Title: Galactose versus glucose as carbon source for Streptococcus pneumoniae strain 180-2

A clinical pneumococcal strain was grown to mid-exponential phase in chemically defined RPMI medium containing either galactose or glucose. Glucose represses the use of other sugars through carbon catabolite control. Galactose is taken up and broken down through the tagatose-6-phosphate (Lac) and Leloir pathways.

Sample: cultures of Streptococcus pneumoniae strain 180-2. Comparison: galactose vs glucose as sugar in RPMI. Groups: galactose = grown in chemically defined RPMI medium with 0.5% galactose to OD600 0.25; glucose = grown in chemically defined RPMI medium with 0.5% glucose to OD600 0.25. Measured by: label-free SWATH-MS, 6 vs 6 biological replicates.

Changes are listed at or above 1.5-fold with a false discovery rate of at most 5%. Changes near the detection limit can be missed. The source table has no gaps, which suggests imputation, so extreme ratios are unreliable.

Of 912 proteins compared, 16 were higher and 3 lower in “galactose” than in “glucose”.

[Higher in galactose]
Gene or accession	Protein name	Fold change	Consistent replicates
WP_000046995.1	galactokinase	6.5x	6/6
WP_000029272.1	galactose-6-phosphate isomerase subunit LacA	5.2x	6/6
WP_001229114.1	tagatose-bisphosphate aldolase	4.3x	6/6
WP_000177003.1	UDP-glucose--hexose-1-phosphate uridylyltransferase	3.7x	6/6
WP_000338723.1	PTS galactitol transporter subunit IIC	3.5x	6/6
WP_000260636.1	formate C-acetyltransferase	2.9x	6/6
lacC	Tagatose-6-phosphate kinase	2.7x	6/6
WP_000212522.1	LacI family DNA-binding transcriptional regulator	2.2x	6/6
WP_000903553.1	SIS domain-containing protein	2.1x	6/6
WP_000875205.1	hypothetical protein	2.1x	6/6
WP_000051195.1	CsbD family protein	2x	6/6
WP_001032501.1	YSIRK-type signal peptide-containing protein	1.9x	6/6
WP_127821572.1	alcohol dehydrogenase AdhP	1.9x	6/6
WP_000515233.1	DUF4982 domain-containing protein	1.7x	6/6
cap3C	UTP--glucose-1-phosphate uridylyltransferase	1.7x	6/6
WP_000649468.1	alcohol dehydrogenase	1.7x	6/6

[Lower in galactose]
Gene or accession	Name	Fold change	Consistent replicates
WP_000199380.1	NADP-dependent glyceraldehyde-3-phosphate dehydrogenase	3.8x	6/6
WP_000048055.1	30S ribosomal protein S21	3.5x	6/6
WP_000400059.1	enoyl-CoA hydratase	2.2x	6/6

Galactokinase, LacA, tagatose-bisphosphate aldolase and the hexose-1-phosphate uridylyltransferase lead the induced proteins on galactose, with pyruvate formate-lyase also higher. Non-phosphorylating NADP-dependent glyceraldehyde-3-phosphate dehydrogenase is lower on galactose.